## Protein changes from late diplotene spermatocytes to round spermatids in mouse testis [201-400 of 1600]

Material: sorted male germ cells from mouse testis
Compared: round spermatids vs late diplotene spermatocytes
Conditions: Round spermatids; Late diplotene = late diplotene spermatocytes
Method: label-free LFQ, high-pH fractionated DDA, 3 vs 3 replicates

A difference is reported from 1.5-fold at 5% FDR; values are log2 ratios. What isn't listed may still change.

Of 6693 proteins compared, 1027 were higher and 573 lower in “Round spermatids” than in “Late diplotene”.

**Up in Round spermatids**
gene	protein_name	log2_fold_change	same_direction_in	q
Cgn	Cingulin	+3.5	3/3	0.0001
Ubtf	Nucleolar transcription factor 1	+3.5	3/3	9e-05
Rac1	Ras-related C3 botulinum toxin substrate 1	+3.5	3/3	0.002
Cul4b	Cullin-4B	+3.5	3/3	7e-06
Rbm10	RNA-binding protein 10	+3.4	3/3	0.004
Dydc1	DPY30 domain-containing protein 1	+3.4	3/3	0.0003
Zmynd15	Zinc finger MYND domain-containing protein 15	+3.4	3/3	3e-05
Rnpep	Aminopeptidase B	+3.4	3/3	0.0003
Pals1	Protein PALS1	+3.3	3/3	0.007
C4b	Complement C4-B	+3.3	3/3	0.003
Plin3	Perilipin-3	+3.3	3/3	0.0005
Arid3a	AT-rich interactive domain-containing protein 3A	+3.3	3/3	0.0003
Tpm3	Tropomyosin alpha-3 chain	+3.2	3/3	0.0009
Adarb1	Double-stranded RNA-specific editase 1	+3.2	3/3	0.006
Casp2	Caspase-2	+3.2	3/3	0.03
Hook3	Protein Hook homolog 3	+3.2	3/3	0.009
Rpap2	Putative RNA polymerase II subunit B1 CTD phosphatase Rpap2	+3.2	3/3	0.001
Mcmbp	Mini-chromosome maintenance complex-binding protein	+3.2	3/3	2e-05
Cdk19	Cyclin-dependent kinase 19	+3.2	3/3	0.002
Tns3	Tensin-3	+3.2	3/3	0.0007
Chdh	Choline dehydrogenase, mitochondrial	+3.2	3/3	0.001
Utp6	U3 small nucleolar RNA-associated protein 6 homolog	+3.2	3/3	0.01
Ccdc6	Coiled-coil domain-containing protein 6	+3.1	3/3	0.01
Gpd2	Glycerol-3-phosphate dehydrogenase, mitochondrial	+3.1	3/3	0.03
Ddx10	Probable ATP-dependent RNA helicase DDX10	+3.1	3/3	0.003
Chd5	Chromodomain-helicase-DNA-binding protein 5	+3.0	3/3	0.0009
Trim69	E3 ubiquitin-protein ligase TRIM69	+3.0	3/3	5e-05
Mov10	Putative helicase MOV-10	+3.0	3/3	0.0003
Myl9	Myosin regulatory light polypeptide 9	+3.0	3/3	5e-05
Pde1a	Dual specificity calcium/calmodulin-dependent 3',5'-cyclic nucleotide phosphodiesterase 1A	+3.0	3/3	8e-05
Smarcad1	SWI/SNF-related matrix-associated actin-dependent regulator of chromatin subfamily A containing DEAD/H box 1	+3.0	3/3	0.0009
Rnf141	RING finger protein 141	+3.0	3/3	0.01
Ddah2	Putative hydrolase DDAH2	+2.9	3/3	0.01
Fsip1	Fibrous sheath-interacting protein 1	+2.9	3/3	0.0002
Pak1	Serine/threonine-protein kinase PAK 1	+2.9	3/3	0.0003
Sptbn1	Spectrin beta chain, non-erythrocytic 1	+2.9	3/3	1e-06
Zan	Zonadhesin	+2.9	3/3	0.0007
Man2a1	Alpha-mannosidase 2	+2.9	3/3	0.003
Idh2	Isocitrate dehydrogenase [NADP], mitochondrial	+2.9	3/3	0.0002
Acsbg1	Long-chain-fatty-acid--CoA ligase ACSBG1	+2.9	3/3	2e-05
Ak8	Adenylate kinase 8	+2.9	3/3	0.0001
Dpysl2	Dihydropyrimidinase-related protein 2	+2.8	3/3	0.0005
Pdzd8	PDZ domain-containing protein 8	+2.8	3/3	0.0005
Actl7b	Actin-like protein 7B	+2.8	3/3	7e-06
Arpc1b	Actin-related protein 2/3 complex subunit 1B	+2.8	3/3	0.007
Spag6	Sperm-associated antigen 6	+2.8	3/3	9e-05
Flnb	Filamin-B	+2.7	3/3	0.0004
Hmces	Abasic site processing protein HMCES	+2.7	3/3	4e-05
Smc1a	Structural maintenance of chromosomes protein 1A	+2.7	3/3	0.0007
Prcp	Lysosomal Pro-X carboxypeptidase	+2.7	3/3	0.002
Ccdc93	Coiled-coil domain-containing protein 93	+2.7	3/3	8e-05
Rbm3	RNA-binding protein 3	+2.7	3/3	4e-05
Dnmt3a	DNA (cytosine-5)-methyltransferase 3A	+2.7	3/3	0.002
Asns	Asparagine synthetase [glutamine-hydrolyzing]	+2.7	3/3	2e-06
Cabs1	Calcium-binding and spermatid-specific protein 1	+2.7	3/3	0.0002
Insl6	Insulin-like peptide INSL6	+2.7	3/3	0.02
Ctnna1	Catenin alpha-1	+2.6	3/3	0.0003
Wdr13	WD repeat-containing protein 13	+2.6	3/3	0.0006
Atm	Serine-protein kinase ATM	+2.6	3/3	0.0009
Serpinh1	Serpin H1	+2.6	3/3	0.001
Shoc1	Protein shortage in chiasmata 1 ortholog	+2.6	3/3	0.01
Marchf11	E3 ubiquitin-protein ligase MARCHF11	+2.6	3/3	0.03
Akap13	A-kinase anchor protein 13	+2.6	3/3	0.02
H2-K1	H-2 class I histocompatibility antigen, K-B alpha chain	+2.6	3/3	0.05
Tekt2	Tektin-2	+2.6	3/3	3e-05
Nme5	Nucleoside diphosphate kinase homolog 5	+2.6	3/3	0.001
Hells	Lymphocyte-specific helicase	+2.6	3/3	2e-05
Hspg2	Basement membrane-specific heparan sulfate proteoglycan core protein	+2.5	3/3	0.0002
Cacul1	CDK2-associated and cullin domain-containing protein 1	+2.5	3/3	0.005
Ubqln2	Ubiquilin-2	+2.5	3/3	0.001
Sptan1	Spectrin alpha chain, non-erythrocytic 1	+2.5	3/3	4e-06
Pin4	Peptidyl-prolyl cis-trans isomerase NIMA-interacting 4	+2.5	3/3	0.01
Nptx2	Neuronal pentraxin-2	+2.5	3/3	0.0009

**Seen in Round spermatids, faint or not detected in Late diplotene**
gene	protein	replicates_detected
Cimip6	Ciliary microtubule inner protein 6	3/3
Tex15	Testis-expressed protein 15	3/3
Cap2	Adenylyl cyclase-associated protein 2	3/3
Luzp1	Leucine zipper protein 1	3/3
Shq1	Protein SHQ1 homolog	3/3
Acadsb	Short/branched chain specific acyl-CoA dehydrogenase, mitochondrial	3/3
Ugt8	2-hydroxyacylsphingosine 1-beta-galactosyltransferase	3/3
Tssk1b/Tssk2	Testis-specific serine/threonine-protein kinase 1	3/3
Rbms1/Rbms3	RNA-binding motif, single-stranded-interacting protein 1	3/3
Spata22	Spermatogenesis-associated protein 22	3/3
Tbata	Protein TBATA	3/3
Akap1	A-kinase anchor protein 1, mitochondrial	3/3
Tex29	Testis-expressed protein 29	3/3
Abhd4	(Lyso)-N-acylphosphatidylethanolamine lipase	3/3
Rsrp1	Arginine/serine-rich protein 1	3/3
Zfp39	Zinc finger protein 39	3/3
Adam24	Disintegrin and metalloproteinase domain-containing protein 24	3/3
G6pd2	Glucose-6-phosphate 1-dehydrogenase 2	3/3
Sqor	Sulfide:quinone oxidoreductase, mitochondrial	3/3
Tssk4	Testis-specific serine/threonine-protein kinase 4	3/3
Sox5	Transcription factor SOX-5	3/3
Coro2a	Coronin-2A	3/3
Uaca	Uveal autoantigen with coiled-coil domains and ankyrin repeats	3/3
Foxj1	Forkhead box protein J1	3/3
Itgb2	Integrin beta-2	3/3
Ddi1	Protein DDI1 homolog 1	3/3
Wwp1	NEDD4-like E3 ubiquitin-protein ligase WWP1	3/3
Coa6	Cytochrome c oxidase assembly factor 6 homolog	3/3
Pawr	PRKC apoptosis WT1 regulator protein	3/3
Tektl1	Tektin-like protein 1	3/3
Sorbs1	Sorbin and SH3 domain-containing protein 1	3/3
Rab3il1	Guanine nucleotide exchange factor for Rab-3A	3/3
Ccdc54	Coiled-coil domain-containing protein 54	3/3
Phlpp1	PH domain leucine-rich repeat-containing protein phosphatase 1	3/3
Tle4	Transducin-like enhancer protein 4	3/3
Cav1	Caveolin-1	3/3
Pwwp3b	PWWP domain-containing DNA repair factor 3B	3/3
Dlgap4	Disks large-associated protein 4	3/3
Gstt4	Glutathione S-transferase theta-4	3/3
Fscb	Fibrous sheath CABYR-binding protein	3/3
Zhx3	Zinc fingers and homeoboxes protein 3	3/3
Nrbf2	Nuclear receptor-binding factor 2	3/3
Ccdc116	Coiled-coil domain-containing protein 116	3/3
Phka2	Phosphorylase b kinase regulatory subunit alpha, liver isoform	3/3
Ptn	Pleiotrophin	3/3
Ctsl	Procathepsin L	3/3
Mbd3l1	Methyl-CpG-binding domain protein 3-like 1	3/3
Actl10	Actin-like protein 10	3/3
Tex11	Testis-expressed protein 11	3/3
Tap2	Antigen peptide transporter 2	3/3
Rp2	Protein XRP2	3/3
Gsta1	Glutathione S-transferase A1	3/3
Gpd1	Glycerol-3-phosphate dehydrogenase [NAD(+)], cytoplasmic	3/3
Cd55	Complement decay-accelerating factor, GPI-anchored	3/3

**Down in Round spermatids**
gene	name	log2_fold_change	same_direction_in	q
Cdca3	Cell division cycle-associated protein 3	-1.6	3/3	3e-05
Gmcl1	Germ cell-less protein-like 1	-1.6	3/3	0.004
Zcchc10	Zinc finger CCHC domain-containing protein 10	-1.6	3/3	5e-05
Aurka	Aurora kinase A	-1.6	3/3	4e-06
Adam3	A disintegrin and metallopeptidase domain 3	-1.6	2/2	0.02
Cfap44	Cilia- and flagella-associated protein 44	-1.6	3/3	6e-05
Knl1	Outer kinetochore KNL1 complex subunit KNL1	-1.6	3/3	4e-05
Kif18b	Kinesin-like protein KIF18B	-1.6	3/3	0.001
Dcaf12	DDB1- and CUL4-associated factor 12	-1.6	3/3	0.002
Ahi1	Jouberin	-1.6	3/3	0.02
Rassf1	Ras association domain-containing protein 1	-1.6	3/3	0.0005
Hmmr	Hyaluronan mediated motility receptor	-1.6	3/3	1e-05
Cdca8	Borealin	-1.6	3/3	3e-05
Catspere	Cation channel sperm-associated auxiliary subunit epsilon	-1.6	3/3	0.006
Rbis	Ribosomal biogenesis factor	-1.6	3/3	0.001
Rnf6	E3 ubiquitin-protein ligase RNF6	-1.6	3/3	0.0002
Ecsit	Evolutionarily conserved signaling intermediate in Toll pathway, mitochondrial	-1.5	3/3	0.03
Akirin2	Akirin-2	-1.5	3/3	4e-05
Znf800	Zinc finger protein 800	-1.5	3/3	0.001
Ppm1d	Protein phosphatase 1D	-1.5	3/3	0.0008
Agbl2	Cytosolic carboxypeptidase 2	-1.5	3/3	0.0001
Sun2	SUN domain-containing protein 2	-1.5	2/2	0.02
Dmac2	Distal membrane-arm assembly complex protein 2	-1.5	3/3	0.0003
Sycp3	Synaptonemal complex protein 3	-1.5	3/3	7e-06
Lef1	Lymphoid enhancer-binding factor 1	-1.5	3/3	0.007
Lca5	Lebercilin	-1.5	3/3	0.003
Ckap2l	Cytoskeleton-associated protein 2-like	-1.5	3/3	0.0001
Snx14	Sorting nexin-14	-1.4	3/3	0.0001
Hdac4	Histone deacetylase 4	-1.4	3/3	0.03
Prmt6	Protein arginine N-methyltransferase 6	-1.4	3/3	0.0002
Ccnb2	G2/mitotic-specific cyclin-B2	-1.4	3/3	0.0002
Fmn1	Formin-1	-1.4	3/3	0.003
Pttg1	Securin	-1.4	3/3	0.0002
Aurkc	Aurora kinase C	-1.4	3/3	0.0004
Mybl1	Myb-related protein A	-1.4	3/3	0.0009
Yju2	Splicing factor YJU2	-1.4	3/3	0.0009
Hycc1	Hyccin	-1.4	3/3	8e-05
Kif20a	Kinesin-like protein KIF20A	-1.4	3/3	2e-05
Lcorl	Ligand-dependent nuclear receptor corepressor-like protein	-1.4	3/3	0.0007
Prc1	Protein regulator of cytokinesis 1	-1.4	3/3	1e-05
Tmem35b	Transmembrane protein 35B	-1.4	3/3	0.03
Cdk2	Cyclin-dependent kinase 2	-1.4	3/3	3e-05
Sycp2	Synaptonemal complex protein 2	-1.4	3/3	4e-06
Zkscan3	Zinc finger protein with KRAB and SCAN domains 3	-1.4	3/3	0.01
Polr2d	DNA-directed RNA polymerase II subunit RPB4	-1.4	3/3	6e-05
Rnf168	E3 ubiquitin-protein ligase RNF168	-1.4	3/3	0.01
Zbtb44	Zinc finger and BTB domain-containing protein 44	-1.4	3/3	0.0003
Arhgap19	Rho GTPase-activating protein 19	-1.4	3/3	3e-05
Katnip	Katanin-interacting protein	-1.3	3/3	0.003
Exd1	piRNA biogenesis protein EXD1	-1.3	3/3	0.0003
Ckap2	Cytoskeleton-associated protein 2	-1.3	3/3	1e-05
Tram1	Translocating chain-associated membrane protein 1	-1.3	2/2	0.03
Gtse1	G2 and S phase-expressed protein 1	-1.3	3/3	2e-05
Nuf2	Kinetochore protein Nuf2	-1.3	3/3	4e-05
Naa40	N-alpha-acetyltransferase 40	-1.3	3/3	0.002
Cenpo	Centromere protein O	-1.3	3/3	7e-05
Riox1	Ribosomal oxygenase 1	-1.3	3/3	0.003
Ccdc112	Coiled-coil domain-containing protein 112	-1.3	3/3	0.0001
Chrac1	Chromatin accessibility complex protein 1	-1.3	3/3	3e-05
Phf2	Lysine-specific demethylase PHF2	-1.3	3/3	0.0002
Terb2	Telomere repeats-binding bouquet formation protein 2	-1.3	3/3	0.0003
Cby1	Protein chibby homolog 1	-1.3	3/3	0.005
Uqcc2	Ubiquinol-cytochrome c reductase complex assembly factor 2	-1.3	3/3	5e-05
Kif24	Kinesin-like protein KIF24	-1.3	3/3	0.002
Tmem30c	Cell cycle control protein 50C	-1.3	3/3	0.001
Bmp2k	BMP-2-inducible protein kinase	-1.3	3/3	0.008
Cdkn2d	Cyclin-dependent kinase 4 inhibitor D	-1.3	3/3	0.0003
Irak1bp1	Interleukin-1 receptor-associated kinase 1-binding protein 1	-1.3	3/3	0.0001
Rev3l	DNA polymerase zeta catalytic subunit	-1.3	3/3	0.0001
Nkap	NF-kappa-B-activating protein	-1.3	3/3	0.01
Spats1	Spermatogenesis-associated serine-rich protein 1	-1.3	3/3	3e-05
Trio	Triple functional domain protein	-1.3	3/3	0.01
Cntln	Centlein	-1.2	3/3	0.02